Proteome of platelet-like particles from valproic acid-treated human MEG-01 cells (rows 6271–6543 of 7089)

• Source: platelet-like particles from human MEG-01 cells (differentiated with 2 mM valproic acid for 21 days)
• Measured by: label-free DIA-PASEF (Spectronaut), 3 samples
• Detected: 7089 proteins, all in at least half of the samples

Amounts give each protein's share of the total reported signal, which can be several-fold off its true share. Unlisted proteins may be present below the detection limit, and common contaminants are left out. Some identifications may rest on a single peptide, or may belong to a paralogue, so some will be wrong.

rank,symbol,protein_name,abundance (ppm)
6271,DCAF11,DDB1- and CUL4-associated factor 11,5.6
6272,PEX26,Peroxisome assembly protein 26,5.6
6273,TMEM161B,Transmembrane protein 161B,5.6
6274,ATRX,Transcriptional regulator ATRX,5.6
6275,ERF,ETS domain-containing transcription factor ERF,5.6
6276,TMOD2,Tropomodulin-2,5.5
6277,GPAM,"Glycerol-3-phosphate acyltransferase 1, mitochondrial",5.5
6278,PIK3R2,Phosphatidylinositol 3-kinase regulatory subunit beta,5.5
6279,HIF1AN,Hypoxia-inducible factor 1-alpha inhibitor,5.5
6280,HERPUD1,Homocysteine-responsive endoplasmic reticulum-resident ubiquitin-like domain member 1 protein,5.5
6281,SPRED1,"Sprouty-related, EVH1 domain-containing protein 1",5.5
6282,BTN3A3,Butyrophilin subfamily 3 member A3,5.5
6283,TRAF1,TNF receptor-associated factor 1,5.5
6284,INTS10,Integrator complex subunit 10,5.5
6285,NFE2,Transcription factor NF-E2 45 kDa subunit,5.5
6286,WDFY2,WD repeat and FYVE domain-containing protein 2,5.5
6287,KLHL11,Kelch-like protein 11,5.5
6288,USP28,Ubiquitin carboxyl-terminal hydrolase 28,5.4
6289,GRPEL2,"GrpE protein homolog 2, mitochondrial",5.4
6290,NPL,N-acetylneuraminate lyase,5.4
6291,SEMA3E,Semaphorin-3E,5.4
6292,AKAP9,A-kinase anchor protein 9,5.4
6293,PLCL1,Inactive phospholipase C-like protein 1,5.4
6294,TMCC2,Transmembrane and coiled-coil domains protein 2,5.4
6295,WIPI1,WD repeat domain phosphoinositide-interacting protein 1,5.4
6296,PTPRS,Receptor-type tyrosine-protein phosphatase S,5.4
6297,PDE4DIP,Myomegalin,5.4
6298,INPP5A,Inositol polyphosphate-5-phosphatase A,5.4
6299,CDCP1,CUB domain-containing protein 1,5.4
6300,R3HDM4,R3H domain-containing protein 4,5.4
6301,CTSZ,Cathepsin Z,5.4
6302,RPUSD4,"Pseudouridylate synthase RPUSD4, mitochondrial",5.4
6303,CASTOR2,Cytosolic arginine sensor for mTORC1 subunit 2,5.3
6304,CACTIN,Splicing factor Cactin,5.3
6305,TMEM184C,Transmembrane protein 184C,5.3
6306,CST3,Cystatin-C,5.3
6307,PLD2,Phospholipase D2,5.3
6308,KIF16B,Kinesin-like protein KIF16B,5.3
6309,NR3C1,Glucocorticoid receptor,5.3
6310,NEURL4,Neuralized-like protein 4,5.3
6311,LIPT1,"Lipoyl amidotransferase LIPT1, mitochondrial",5.3
6312,OPHN1,Oligophrenin-1,5.3
6313,SH3BP2,SH3 domain-binding protein 2,5.3
6314,DIAPH3,Protein diaphanous homolog 3,5.3
6315,NFATC1,"Nuclear factor of activated T-cells, cytoplasmic 1",5.3
6316,ZSCAN26,Zinc finger and SCAN domain-containing protein 26,5.3
6317,WRAP53,Telomerase Cajal body protein 1,5.3
6318,MAPK8,Mitogen-activated protein kinase 8,5.3
6319,SNX30,Sorting nexin-30,5.3
6320,PACS2,Phosphofurin acidic cluster sorting protein 2,5.3
6321,LRRC75A,Leucine-rich repeat-containing protein 75A,5.3
6322,CNST,Consortin,5.3
6323,CNOT6,CCR4-NOT transcription complex subunit 6,5.3
6324,PCTP,Phosphatidylcholine transfer protein,5.3
6325,ARFRP1,ADP-ribosylation factor-related protein 1,5.2
6326,NHERF2,Na(+)/H(+) exchange regulatory cofactor NHE-RF2,5.2
6327,NAGPA,N-acetylglucosamine-1-phosphodiester alpha-N-acetylglucosaminidase,5.2
6328,FAM171A1,Protein FAM171A1,5.2
6329,SCARF1,Scavenger receptor class F member 1,5.2
6330,CLEC10A,C-type lectin domain family 10 member A,5.2
6331,TAF2,Transcription initiation factor TFIID subunit 2,5.2
6332,ADNP,Activity-dependent neuroprotector homeobox protein,5.2
6333,ABCD4,Lysosomal cobalamin transporter ABCD4,5.2
6334,PLCB1,"1-phosphatidylinositol 4,5-bisphosphate phosphodiesterase beta-1",5.2
6335,IQSEC2,IQ motif and SEC7 domain-containing protein 2,5.2
6336,AFF4,AF4/FMR2 family member 4,5.2
6337,SNX14,Sorting nexin-14,5.2
6338,SCD,Stearoyl-CoA desaturase,5.2
6339,ING1,Inhibitor of growth protein 1,5.2
6340,PER3,Period circadian protein homolog 3,5.2
6341,CAMSAP1,Calmodulin-regulated spectrin-associated protein 1,5.2
6342,STON1,Stonin-1,5.2
6343,FBXL19,F-box/LRR-repeat protein 19,5.2
6344,SPC24,Kinetochore protein Spc24,5.2
6345,VCAM1,Vascular cell adhesion protein 1,5.2
6346,ZC3H13,Zinc finger CCCH domain-containing protein 13,5.1
6347,ATL1,Atlastin-1,5.1
6348,HEMK2,Methyltransferase HEMK2,5.1
6349,CCNL1,Cyclin-L1,5.1
6350,ANKRD13D,Ankyrin repeat domain-containing protein 13D,5.1
6351,PPP1R16A,Protein phosphatase 1 regulatory subunit 16A,5.1
6352,ABHD3,Phospholipase ABHD3,5.1
6353,WASF3,Actin-binding protein WASF3,5.1
6354,AEBP1,Adipocyte enhancer-binding protein 1,5.1
6355,EPM2AIP1,EPM2A-interacting protein 1,5.1
6356,ARMC9,LisH domain-containing protein ARMC9,5.1
6357,SMIM20,Small integral membrane protein 20,5.1
6358,HLCS,Biotin--protein ligase,5
6359,USP34,Ubiquitin carboxyl-terminal hydrolase 34,5
6360,TXNDC16,Thioredoxin domain-containing protein 16,5
6361,SPINK2,Serine protease inhibitor Kazal-type 2,5
6362,TLCD1,TLC domain-containing protein 1,5
6363,DDHD2,Triacylglycerol hydrolase DDHD2,5
6364,NSMCE1,Non-structural maintenance of chromosomes element 1 homolog,5
6365,UCKL1,Uridine-cytidine kinase-like 1,5
6366,SLC35A1,CMP-sialic acid transporter,5
6367,SEPSECS,O-phosphoseryl-tRNA(Sec) selenium transferase,5
6368,PSEN2,Presenilin-2,5
6369,FGD5,"FYVE, RhoGEF and PH domain-containing protein 5",5
6370,AFMID,Kynurenine formamidase,5
6371,TBKBP1,TANK-binding kinase 1-binding protein 1,5
6372,DHX8,ATP-dependent RNA helicase DHX8,5
6373,PRKAA2,5'-AMP-activated protein kinase catalytic subunit alpha-2,5
6374,GATA2,Endothelial transcription factor GATA-2,4.9
6375,PRMT9,Protein arginine N-methyltransferase 9,4.9
6376,MED21,Mediator of RNA polymerase II transcription subunit 21,4.9
6377,TLK2,Serine/threonine-protein kinase tousled-like 2,4.9
6378,MTTP,Microsomal triglyceride transfer protein large subunit,4.9
6379,ILRUN,Protein ILRUN,4.9
6380,DGKG,Diacylglycerol kinase gamma,4.9
6381,SPATC1L,Speriolin-like protein,4.9
6382,EYA3,Protein phosphatase EYA3,4.9
6383,CBX8,Chromobox protein homolog 8,4.9
6384,MAFF,Transcription factor MafF,4.9
6385,SYT3,Synaptotagmin-3,4.9
6386,BLOC1S4,Biogenesis of lysosome-related organelles complex 1 subunit 4,4.9
6387,EMILIN2,EMILIN-2,4.9
6388,SASH1,SAM and SH3 domain-containing protein 1,4.9
6389,NISCH,Nischarin,4.9
6390,DCAF1,DDB1- and CUL4-associated factor 1,4.9
6391,ADRA2A,Alpha-2A adrenergic receptor,4.9
6392,PALM3,Paralemmin-3,4.9
6393,MOCS3,Adenylyltransferase and sulfurtransferase MOCS3,4.9
6394,NEDD1,Protein NEDD1,4.8
6395,SLBP,Histone RNA hairpin-binding protein,4.8
6396,RGL2,Ral guanine nucleotide dissociation stimulator-like 2,4.8
6397,ADARB1,Double-stranded RNA-specific editase 1,4.8
6398,CLCN6,H(+)/Cl(-) exchange transporter 6,4.8
6399,SCAI,Protein SCAI,4.8
6400,PAN2,PAN2-PAN3 deadenylation complex catalytic subunit PAN2,4.8
6401,KCNK1,Potassium channel subfamily K member 1,4.8
6402,ATAT1,Alpha-tubulin N-acetyltransferase 1,4.8
6403,CD48,CD48 antigen,4.8
6404,TRIM59,Tripartite motif-containing protein 59,4.8
6405,DCP2,m7GpppN-mRNA hydrolase,4.8
6406,ADAMTS1,A disintegrin and metalloproteinase with thrombospondin motifs 1,4.8
6407,ALAS1,"5-aminolevulinate synthase, non-specific, mitochondrial",4.8
6408,CD300C,CMRF35-like molecule 6,4.8
6409,EP300,Histone acetyltransferase p300,4.8
6410,DHX33,ATP-dependent RNA helicase DHX33,4.8
6411,KIRREL1,Kin of IRRE-like protein 1,4.8
6412,ITPRIP,"Inositol 1,4,5-trisphosphate receptor-interacting protein",4.8
6413,REPIN1,DNA-binding protein REPIN1,4.8
6414,RAD51C,DNA repair protein RAD51 homolog 3,4.8
6415,NCAPG2,Condensin-2 complex subunit G2,4.8
6416,OMA1,"Metalloendopeptidase OMA1, mitochondrial",4.8
6417,YTHDF1,YTH domain-containing family protein 1,4.7
6418,BRD3,Bromodomain-containing protein 3,4.7
6419,ZNF146,Zinc finger protein OZF,4.7
6420,SMG7,Nonsense-mediated mRNA decay factor SMG7,4.7
6421,MARCHF3,E3 ubiquitin-protein ligase MARCHF3,4.7
6422,SRXN1,Sulfiredoxin-1,4.7
6423,CEP250,Centrosome-associated protein CEP250,4.7
6424,MAP3K1,Mitogen-activated protein kinase kinase kinase 1,4.7
6425,NLRP7,"NACHT, LRR and PYD domains-containing protein 7",4.7
6426,NFIC,Nuclear factor 1 C-type,4.7
6427,MPHOSPH8,M-phase phosphoprotein 8,4.7
6428,SP110,Sp110 nuclear body protein,4.7
6429,THEMIS2,Protein THEMIS2,4.7
6430,PLEKHF1,Pleckstrin homology domain-containing family F member 1,4.7
6431,ZDHHC13,Palmitoyltransferase ZDHHC13,4.7
6432,ADCY7,Adenylate cyclase type 7,4.7
6433,TSR3,18S rRNA aminocarboxypropyltransferase,4.7
6434,OGFOD2,2-oxoglutarate and iron-dependent oxygenase domain-containing protein 2,4.7
6435,ANGEL2,Protein angel homolog 2,4.7
6436,DDO,D-aspartate oxidase,4.7
6437,FAM171B,Protein FAM171B,4.7
6438,PTEN,"Phosphatidylinositol 3,4,5-trisphosphate 3-phosphatase and dual-specificity protein phosphatase PTEN",4.6
6439,ZNF429,Zinc finger protein 429,4.6
6440,CFAP53,Cilia- and flagella-associated protein 53,4.6
6441,SPOUT1,28S rRNA (uridine-N(3))-methyltransferase,4.6
6442,LGMN,Legumain,4.6
6443,INTS2,Integrator complex subunit 2,4.6
6444,CDK13,Cyclin-dependent kinase 13,4.6
6445,RNF41,E3 ubiquitin-protein ligase NRDP1,4.6
6446,CAMSAP2,Calmodulin-regulated spectrin-associated protein 2,4.6
6447,RELL1,RELT-like protein 1,4.6
6448,PALD1,Paladin,4.6
6449,SDE2,Splicing regulator SDE2,4.6
6450,RWDD2B,RWD domain-containing protein 2B,4.6
6451,ANGPTL4,Angiopoietin-related protein 4,4.6
6452,LRP10,Low-density lipoprotein receptor-related protein 10,4.6
6453,CMC1,COX assembly mitochondrial protein homolog,4.6
6454,PLXNB2,Plexin-B2,4.6
6455,KDM5C,Lysine-specific demethylase 5C,4.6
6456,L1CAM,Neural cell adhesion molecule L1,4.6
6457,RPUSD2,Pseudouridylate synthase RPUSD2,4.6
6458,ZFPM1,Zinc finger protein ZFPM1,4.6
6459,DACT3,Dapper homolog 3,4.5
6460,MIF4GD,MIF4G domain-containing protein,4.5
6461,RNF214,RING finger protein 214,4.5
6462,NPR3,Atrial natriuretic peptide receptor 3,4.5
6463,HAUS8,HAUS augmin-like complex subunit 8,4.5
6464,PPM1E,Protein phosphatase 1E,4.5
6465,SOWAHC,Ankyrin repeat domain-containing protein SOWAHC,4.5
6466,NIPBL,Nipped-B-like protein,4.5
6467,MIDEAS,Mitotic deacetylase-associated SANT domain protein,4.5
6468,CROT,Peroxisomal carnitine O-octanoyltransferase,4.5
6469,SASS6,Spindle assembly abnormal protein 6 homolog,4.5
6470,SNRK,SNF-related serine/threonine-protein kinase,4.5
6471,PRR5L,Proline-rich protein 5-like,4.5
6472,URB2,Unhealthy ribosome biogenesis protein 2 homolog,4.5
6473,ARMH3,Armadillo-like helical domain-containing protein 3,4.5
6474,AP5S1,AP-5 complex subunit sigma-1,4.5
6475,HBEGF,Proheparin-binding EGF-like growth factor,4.5
6476,OBSCN,Obscurin,4.5
6477,MFSD9,Major facilitator superfamily domain-containing protein 9,4.5
6478,TMPRSS11E,Transmembrane protease serine 11E,4.5
6479,DGKH,Diacylglycerol kinase eta,4.5
6480,PKP4,Plakophilin-4,4.4
6481,SH2D5,SH2 domain-containing protein 5,4.4
6482,SMPD2,Sphingomyelin phosphodiesterase 2,4.4
6483,ARID2,AT-rich interactive domain-containing protein 2,4.4
6484,GGPS1,Geranylgeranyl pyrophosphate synthase,4.4
6485,SEZ6L2,Seizure 6-like protein 2,4.4
6486,DHRS4,Dehydrogenase/reductase SDR family member 4,4.4
6487,ZNF444,Zinc finger protein 444,4.4
6488,NHSL3,NHS-like protein 3,4.4
6489,MBD3,Methyl-CpG-binding domain protein 3,4.4
6490,BCAS3,BCAS3 microtubule associated cell migration factor,4.4
6491,OAS2,2'-5'-oligoadenylate synthase 2,4.4
6492,ATP6V0C,V-type proton ATPase 16 kDa proteolipid subunit c,4.4
6493,GLB1L2,Beta-galactosidase-1-like protein 2,4.4
6494,PDZD11,PDZ domain-containing protein 11,4.4
6495,TAX1BP1,Tax1-binding protein 1,4.4
6496,TCF12,Transcription factor 12,4.3
6497,CD6,T-cell differentiation antigen CD6,4.3
6498,RNASEH2C,Ribonuclease H2 subunit C,4.3
6499,SIN3B,Paired amphipathic helix protein Sin3b,4.3
6500,NFX1,Transcriptional repressor NF-X1,4.3
6501,C9orf78,Splicing factor C9orf78,4.3
6502,KLHL6,Kelch-like protein 6,4.3
6503,EXOG,"Nuclease EXOG, mitochondrial",4.3
6504,PAQR8,Membrane progestin receptor beta,4.3
6505,NOP53,Ribosome biogenesis protein NOP53,4.3
6506,AP4S1,AP-4 complex subunit sigma-1,4.3
6507,RGS14,Regulator of G-protein signaling 14,4.3
6508,GZMA,Granzyme A,4.3
6509,CFAP418,Cilia- and flagella-associated protein 418,4.3
6510,TGS1,Trimethylguanosine synthase,4.3
6511,RUBCN,Run domain Beclin-1-interacting and cysteine-rich domain-containing protein,4.3
6512,GOLM2,Protein GOLM2,4.3
6513,SH3RF1,E3 ubiquitin-protein ligase SH3RF1,4.2
6514,COL6A2,Collagen alpha-2(VI) chain,4.2
6515,CHRM3,Muscarinic acetylcholine receptor M3,4.2
6516,SLC7A6,Y+L amino acid transporter 2,4.2
6517,GLI1,Zinc finger protein GLI1,4.2
6518,RCSD1,CapZ-interacting protein,4.2
6519,AFTPH,Aftiphilin,4.2
6520,ZFYVE19,Abscission/NoCut checkpoint regulator,4.2
6521,ZNF385A,Zinc finger protein 385A,4.2
6522,ZDHHC18,Palmitoyltransferase ZDHHC18,4.2
6523,MED9,Mediator of RNA polymerase II transcription subunit 9,4.2
6524,FAM83H,Protein FAM83H,4.2
6525,IDUA,Alpha-L-iduronidase,4.2
6526,DUS1L,tRNA-dihydrouridine(16/17) synthase [NAD(P)(+)]-like,4.2
6527,CBLB,E3 ubiquitin-protein ligase CBL-B,4.2
6528,MIEF1,Mitochondrial dynamics protein MIEF1,4.2
6529,ITPR3,"Inositol 1,4,5-trisphosphate-gated calcium channel ITPR3",4.2
6530,STAG1,Cohesin subunit SA-1,4.2
6531,HJURP,Holliday junction recognition protein,4.2
6532,Mgu,Uroporphyrinogen-III synthase,4.1
6533,MRFAP1,MORF4 family-associated protein 1,4.1
6534,CDC26,Anaphase-promoting complex subunit CDC26,4.1
6535,HTD2,"Hydroxyacyl-thioester dehydratase type 2, mitochondrial",4.1
6536,CLIP1,CAP-Gly domain-containing linker protein 1,4.1
6537,FRMD3,FERM domain-containing protein 3,4.1
6538,MICALL2,MICAL-like protein 2,4.1
6539,VRK2,Serine/threonine-protein kinase VRK2,4.1
6540,FNBP4,Formin-binding protein 4,4.1
6541,RFC1,Replication factor C subunit 1,4.1
6542,UACA,Uveal autoantigen with coiled-coil domains and ankyrin repeats,4.1
6543,MTG1,Mitochondrial ribosome-associated GTPase 1,4.1